Cavia porcellus Uncharacterized protein (ACOT7)

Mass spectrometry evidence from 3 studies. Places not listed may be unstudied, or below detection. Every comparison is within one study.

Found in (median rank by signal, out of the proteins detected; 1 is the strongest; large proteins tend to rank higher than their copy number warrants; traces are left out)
retina  no. 850 of 6600 (1 study)
choroid  no. 1500 of 6700 (1 study)
cochlea  no. 700 of 1300 (1 study)
sclera  no. 2000 of 6100 (1 study)

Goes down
aortic constriction plus isoproterenol heart failure vs sham control [left ventricle free wall of guinea pig hearts]: 1.4× (n=4)